**Protein abundance in human 143B osteosarcoma cells expressing a control shRNA [1-113 of 4523]**

143B is a highly metastatic human osteosarcoma cell line. These cells carried a non-targeting control shRNA and served as the reference for a ZDHHC9 knockdown study. Whole-cell lysates were analysed by label-free mass spectrometry.

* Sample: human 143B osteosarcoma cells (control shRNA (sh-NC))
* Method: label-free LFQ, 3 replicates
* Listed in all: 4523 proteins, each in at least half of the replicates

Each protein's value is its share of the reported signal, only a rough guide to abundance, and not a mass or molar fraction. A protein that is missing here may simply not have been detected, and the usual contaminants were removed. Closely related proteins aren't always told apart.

{"rank": 1, "gene_name": "H4C1", "protein_id": "P62805", "description": "Histone H4", "share (ppm)": 12000}
{"rank": 2, "gene_name": "YWHAE", "protein_id": "P62258", "description": "14-3-3 protein epsilon", "share (ppm)": 10000}
{"rank": 3, "gene_name": "H2BC3/H2BC21/H2BC17", "protein_id": "P33778", "description": "Histone H2B type 1-B", "share (ppm)": 9500}
{"rank": 4, "gene_name": "EEF1A1/EEF1A1P5", "protein_id": "P68104", "description": "Elongation factor 1-alpha 1", "share (ppm)": 8800}
{"rank": 5, "gene_name": "GAPDH", "protein_id": "P04406", "description": "Glyceraldehyde-3-phosphate dehydrogenase", "share (ppm)": 8600}
{"rank": 6, "gene_name": "H2AC11/H2AC14/H2AJ", "protein_id": "P0C0S8", "description": "Histone H2A type 1", "share (ppm)": 8500}
{"rank": 7, "gene_name": "ACTB/ACTG1", "protein_id": "P60709", "description": "Actin, cytoplasmic 1", "share (ppm)": 8300}
{"rank": 8, "gene_name": "HSP90AA1", "protein_id": "P07900", "description": "Heat shock protein HSP 90-alpha", "share (ppm)": 7900}
{"rank": 9, "gene_name": "S100A6", "protein_id": "P06703", "description": "Protein S100-A6", "share (ppm)": 7900}
{"rank": 10, "gene_name": "PKM", "protein_id": "P14618", "description": "Pyruvate kinase PKM", "share (ppm)": 7800}
{"rank": 11, "gene_name": "H1-3", "protein_id": "P16402", "description": "Histone H1.3", "share (ppm)": 7200}
{"rank": 12, "gene_name": "ACTA2/ACTG2", "protein_id": "P62736", "description": "Actin, aortic smooth muscle", "share (ppm)": 7200}
{"rank": 13, "gene_name": "VIM", "protein_id": "P08670", "description": "Vimentin", "share (ppm)": 6500}
{"rank": 14, "gene_name": "NPM1", "protein_id": "P06748", "description": "Nucleophosmin", "share (ppm)": 6300}
{"rank": 15, "gene_name": "NCL", "protein_id": "P19338", "description": "Nucleolin", "share (ppm)": 5800}
{"rank": 16, "gene_name": "TUBB4B", "protein_id": "P68371", "description": "Tubulin beta-4B chain", "share (ppm)": 5200}
{"rank": 17, "gene_name": "HSP90AB1", "protein_id": "P08238", "description": "Heat shock protein HSP 90-beta", "share (ppm)": 5000}
{"rank": 18, "gene_name": "TUBA1B", "protein_id": "P68363", "description": "Tubulin alpha-1B chain", "share (ppm)": 5000}
{"rank": 19, "gene_name": "HSPA8", "protein_id": "P11142", "description": "Heat shock cognate 71 kDa protein", "share (ppm)": 4800}
{"rank": 20, "gene_name": "HSPA5", "protein_id": "P11021", "description": "Endoplasmic reticulum chaperone BiP", "share (ppm)": 4800}
{"rank": 21, "gene_name": "HSPD1", "protein_id": "P10809", "description": "60 kDa heat shock protein, mitochondrial", "share (ppm)": 4700}
{"rank": 22, "gene_name": "LDHA", "protein_id": "P00338", "description": "L-lactate dehydrogenase A chain", "share (ppm)": 4600}
{"rank": 23, "gene_name": "ENO1", "protein_id": "P06733", "description": "Alpha-enolase", "share (ppm)": 4600}
{"rank": 24, "gene_name": "PGK1", "protein_id": "P00558", "description": "Phosphoglycerate kinase 1", "share (ppm)": 4400}
{"rank": 25, "gene_name": "ANXA2/ANXA2P2", "protein_id": "P07355", "description": "Annexin A2", "share (ppm)": 4200}
{"rank": 26, "gene_name": "ALDOA", "protein_id": "P04075", "description": "Fructose-bisphosphate aldolase A", "share (ppm)": 4200}
{"rank": 27, "gene_name": "HSP90B1", "protein_id": "P14625", "description": "Endoplasmin", "share (ppm)": 4000}
{"rank": 28, "gene_name": "TPI1", "protein_id": "P60174", "description": "Triosephosphate isomerase", "share (ppm)": 4000}
{"rank": 29, "gene_name": "PFN1", "protein_id": "P07737", "description": "Profilin-1", "share (ppm)": 4000}
{"rank": 30, "gene_name": "SLC25A5", "protein_id": "P05141", "description": "ADP/ATP translocase 2", "share (ppm)": 3900}
{"rank": 31, "gene_name": "HNRNPA2B1", "protein_id": "P22626", "description": "Heterogeneous nuclear ribonucleoproteins A2/B1", "share (ppm)": 3800}
{"rank": 32, "gene_name": "PHGDH", "protein_id": "O43175", "description": "D-3-phosphoglycerate dehydrogenase", "share (ppm)": 3600}
{"rank": 33, "gene_name": "TUBB", "protein_id": "P07437", "description": "Tubulin beta chain", "share (ppm)": 3600}
{"rank": 34, "gene_name": "H3C15/H3C1/H3-3A", "protein_id": "Q71DI3", "description": "Histone H3.2", "share (ppm)": 3500}
{"rank": 35, "gene_name": "PTMA", "protein_id": "P06454", "description": "Prothymosin alpha", "share (ppm)": 3400}
{"rank": 36, "gene_name": "EIF4A1", "protein_id": "P60842", "description": "Eukaryotic initiation factor 4A-I", "share (ppm)": 3200}
{"rank": 37, "gene_name": "CFL1", "protein_id": "P23528", "description": "Cofilin-1", "share (ppm)": 3200}
{"rank": 38, "gene_name": "PRDX1", "protein_id": "Q06830", "description": "Peroxiredoxin-1", "share (ppm)": 3200}
{"rank": 39, "gene_name": "PPIA", "protein_id": "P62937", "description": "Peptidyl-prolyl cis-trans isomerase A", "share (ppm)": 3100}
{"rank": 40, "gene_name": "MIF", "protein_id": "P14174", "description": "Macrophage migration inhibitory factor", "share (ppm)": 3100}
{"rank": 41, "gene_name": "RPS3A", "protein_id": "P61247", "description": "Small ribosomal subunit protein eS1", "share (ppm)": 2900}
{"rank": 42, "gene_name": "HNRNPK", "protein_id": "P61978", "description": "Heterogeneous nuclear ribonucleoprotein K", "share (ppm)": 2900}
{"rank": 43, "gene_name": "RPS13", "protein_id": "P62277", "description": "Small ribosomal subunit protein uS15", "share (ppm)": 2900}
{"rank": 44, "gene_name": "TPM3", "protein_id": "P06753", "description": "Tropomyosin alpha-3 chain", "share (ppm)": 2900}
{"rank": 45, "gene_name": "RPLP2", "protein_id": "P05387", "description": "Large ribosomal subunit protein P2", "share (ppm)": 2800}
{"rank": 46, "gene_name": "NAP1L1", "protein_id": "P55209", "description": "Nucleosome assembly protein 1-like 1", "share (ppm)": 2800}
{"rank": 47, "gene_name": "RPS15A", "protein_id": "P62244", "description": "Small ribosomal subunit protein uS8", "share (ppm)": 2700}
{"rank": 48, "gene_name": "RPL6", "protein_id": "Q02878", "description": "Large ribosomal subunit protein eL6", "share (ppm)": 2700}
{"rank": 49, "gene_name": "RPS2", "protein_id": "P15880", "description": "Small ribosomal subunit protein uS5", "share (ppm)": 2600}
{"rank": 50, "gene_name": "FSCN1", "protein_id": "Q16658", "description": "Fascin", "share (ppm)": 2600}
{"rank": 51, "gene_name": "EEF2", "protein_id": "P13639", "description": "Elongation factor 2", "share (ppm)": 2600}
{"rank": 52, "gene_name": "HNRNPU", "protein_id": "Q00839", "description": "Heterogeneous nuclear ribonucleoprotein U", "share (ppm)": 2600}
{"rank": 53, "gene_name": "RACK1", "protein_id": "P63244", "description": "Small ribosomal subunit protein RACK1", "share (ppm)": 2500}
{"rank": 54, "gene_name": "LGALS1", "protein_id": "P09382", "description": "Galectin-1", "share (ppm)": 2500}
{"rank": 55, "gene_name": "YWHAZ", "protein_id": "P63104", "description": "14-3-3 protein zeta/delta", "share (ppm)": 2500}
{"rank": 56, "gene_name": "PGAM1", "protein_id": "P18669", "description": "Phosphoglycerate mutase 1", "share (ppm)": 2400}
{"rank": 57, "gene_name": "NME2/NME2P1", "protein_id": "P22392", "description": "Nucleoside diphosphate kinase B", "share (ppm)": 2400}
{"rank": 58, "gene_name": "RPS12", "protein_id": "P25398", "description": "Small ribosomal subunit protein eS12", "share (ppm)": 2300}
{"rank": 59, "gene_name": "EIF5A/EIF5AL1", "protein_id": "P63241", "description": "Eukaryotic translation initiation factor 5A-1", "share (ppm)": 2300}
{"rank": 60, "gene_name": "RAN", "protein_id": "P62826", "description": "GTP-binding nuclear protein Ran", "share (ppm)": 2200}
{"rank": 61, "gene_name": "VDAC2", "protein_id": "P45880", "description": "Non-selective voltage-gated ion channel VDAC2", "share (ppm)": 2200}
{"rank": 62, "gene_name": "EEF1B2", "protein_id": "P24534", "description": "Elongation factor 1-beta", "share (ppm)": 2200}
{"rank": 63, "gene_name": "ANXA5", "protein_id": "P08758", "description": "Annexin A5", "share (ppm)": 2200}
{"rank": 64, "gene_name": "RPS10/RPS10P5", "protein_id": "P46783", "description": "Small ribosomal subunit protein eS10", "share (ppm)": 2100}
{"rank": 65, "gene_name": "LDHB", "protein_id": "P07195", "description": "L-lactate dehydrogenase B chain", "share (ppm)": 2100}
{"rank": 66, "gene_name": "ANXA1", "protein_id": "P04083", "description": "Annexin A1", "share (ppm)": 2100}
{"rank": 67, "gene_name": "RPS4X", "protein_id": "P62701", "description": "Small ribosomal subunit protein eS4, X isoform", "share (ppm)": 2100}
{"rank": 68, "gene_name": "HMGA1", "protein_id": "P17096", "description": "High mobility group protein HMG-I/HMG-Y", "share (ppm)": 2100}
{"rank": 69, "gene_name": "RPL18A", "protein_id": "Q02543", "description": "Large ribosomal subunit protein eL20", "share (ppm)": 2000}
{"rank": 70, "gene_name": "H1-5", "protein_id": "P16401", "description": "Histone H1.5", "share (ppm)": 2000}
{"rank": 71, "gene_name": "EEF1G", "protein_id": "P26641", "description": "Elongation factor 1-gamma", "share (ppm)": 1900}
{"rank": 72, "gene_name": "RPL31", "protein_id": "P62899", "description": "Large ribosomal subunit protein eL31", "share (ppm)": 1900}
{"rank": 73, "gene_name": "PCBP1", "protein_id": "Q15365", "description": "Poly(rC)-binding protein 1", "share (ppm)": 1900}
{"rank": 74, "gene_name": "MYH9", "protein_id": "P35579", "description": "Myosin-9", "share (ppm)": 1900}
{"rank": 75, "gene_name": "RPL19", "protein_id": "P84098", "description": "Large ribosomal subunit protein eL19", "share (ppm)": 1800}
{"rank": 76, "gene_name": "RPS25", "protein_id": "P62851", "description": "Small ribosomal subunit protein eS25", "share (ppm)": 1800}
{"rank": 77, "gene_name": "ACTN1", "protein_id": "P12814", "description": "Alpha-actinin-1", "share (ppm)": 1800}
{"rank": 78, "gene_name": "VCP", "protein_id": "P55072", "description": "Transitional endoplasmic reticulum ATPase", "share (ppm)": 1800}
{"rank": 79, "gene_name": "MDH2", "protein_id": "P40926", "description": "Malate dehydrogenase, mitochondrial", "share (ppm)": 1800}
{"rank": 80, "gene_name": "RPS20", "protein_id": "P60866", "description": "Small ribosomal subunit protein uS10", "share (ppm)": 1800}
{"rank": 81, "gene_name": "RPL14", "protein_id": "P50914", "description": "Large ribosomal subunit protein eL14", "share (ppm)": 1800}
{"rank": 82, "gene_name": "PSMD11", "protein_id": "O00231", "description": "26S proteasome non-ATPase regulatory subunit 11", "share (ppm)": 1700}
{"rank": 83, "gene_name": "HNRNPH1", "protein_id": "P31943", "description": "Heterogeneous nuclear ribonucleoprotein H", "share (ppm)": 1700}
{"rank": 84, "gene_name": "TMSB10", "protein_id": "P63313", "description": "Thymosin beta-10", "share (ppm)": 1700}
{"rank": 85, "gene_name": "RPS3", "protein_id": "P23396", "description": "Small ribosomal subunit protein uS3", "share (ppm)": 1700}
{"rank": 86, "gene_name": "PARK7", "protein_id": "Q99497", "description": "Parkinson disease protein 7", "share (ppm)": 1700}
{"rank": 87, "gene_name": "RPN2", "protein_id": "P04844", "description": "Dolichyl-diphosphooligosaccharide--protein glycosyltransferase subunit 2", "share (ppm)": 1700}
{"rank": 88, "gene_name": "PA2G4", "protein_id": "Q9UQ80", "description": "Proliferation-associated protein 2G4", "share (ppm)": 1700}
{"rank": 89, "gene_name": "ATP5F1A", "protein_id": "P25705", "description": "ATP synthase F(1) complex subunit alpha, mitochondrial", "share (ppm)": 1700}
{"rank": 90, "gene_name": "RPL22", "protein_id": "P35268", "description": "Large ribosomal subunit protein eL22", "share (ppm)": 1600}
{"rank": 91, "gene_name": "SET/SETSIP", "protein_id": "Q01105", "description": "Protein SET", "share (ppm)": 1600}
{"rank": 92, "gene_name": "EEF1D", "protein_id": "P29692", "description": "Elongation factor 1-delta", "share (ppm)": 1600}
{"rank": 93, "gene_name": "RPL17", "protein_id": "P18621", "description": "Large ribosomal subunit protein uL22", "share (ppm)": 1600}
{"rank": 94, "gene_name": "RFC3", "protein_id": "P40938", "description": "Replication factor C subunit 3", "share (ppm)": 1600}
{"rank": 95, "gene_name": "PREP", "protein_id": "P48147", "description": "Prolyl endopeptidase", "share (ppm)": 1600}
{"rank": 96, "gene_name": "RPS16", "protein_id": "P62249", "description": "Small ribosomal subunit protein uS9", "share (ppm)": 1600}
{"rank": 97, "gene_name": "MSN", "protein_id": "P26038", "description": "Moesin", "share (ppm)": 1600}
{"rank": 98, "gene_name": "YWHAB", "protein_id": "P31946", "description": "14-3-3 protein beta/alpha", "share (ppm)": 1600}
{"rank": 99, "gene_name": "RAB1B", "protein_id": "Q9H0U4", "description": "Ras-related protein Rab-1B", "share (ppm)": 1600}
{"rank": 100, "gene_name": "VDAC1", "protein_id": "P21796", "description": "Non-selective voltage-gated ion channel VDAC1", "share (ppm)": 1600}
{"rank": 101, "gene_name": "ATP5F1B", "protein_id": "P06576", "description": "ATP synthase F(1) complex subunit beta, mitochondrial", "share (ppm)": 1600}
{"rank": 102, "gene_name": "RPL12", "protein_id": "P30050", "description": "Large ribosomal subunit protein uL11", "share (ppm)": 1600}
{"rank": 103, "gene_name": "SYNCRIP", "protein_id": "O60506", "description": "Heterogeneous nuclear ribonucleoprotein Q", "share (ppm)": 1500}
{"rank": 104, "gene_name": "XRCC6", "protein_id": "P12956", "description": "X-ray repair cross-complementing protein 6", "share (ppm)": 1500}
{"rank": 105, "gene_name": "RPS9", "protein_id": "P46781", "description": "Small ribosomal subunit protein uS4", "share (ppm)": 1500}
{"rank": 106, "gene_name": "HNRNPA1/HNRNPA1L3", "protein_id": "P09651", "description": "Heterogeneous nuclear ribonucleoprotein A1", "share (ppm)": 1500}
{"rank": 107, "gene_name": "PCBP2", "protein_id": "Q15366", "description": "Poly(rC)-binding protein 2", "share (ppm)": 1500}
{"rank": 108, "gene_name": "HNRNPM", "protein_id": "P52272", "description": "Heterogeneous nuclear ribonucleoprotein M", "share (ppm)": 1500}
{"rank": 109, "gene_name": "FASN", "protein_id": "P49327", "description": "Fatty acid synthase", "share (ppm)": 1500}
{"rank": 110, "gene_name": "RPL4", "protein_id": "P36578", "description": "Large ribosomal subunit protein uL4", "share (ppm)": 1500}
{"rank": 111, "gene_name": "HSPE1", "protein_id": "P61604", "description": "10 kDa heat shock protein, mitochondrial", "share (ppm)": 1500}
{"rank": 112, "gene_name": "RPL8", "protein_id": "P62917", "description": "Large ribosomal subunit protein uL2", "share (ppm)": 1500}
{"rank": 113, "gene_name": "H2AZ2/H2AZ1", "protein_id": "Q71UI9", "description": "Histone H2A.V", "share (ppm)": 1500}

Histones, glycolytic enzymes, chaperones, cytoskeletal proteins and ribosomal proteins lead the list, as expected for a proliferating cultured cell line. Vimentin and the S100-A6 calcium-binding protein rank high, fitting the mesenchymal origin of osteosarcoma.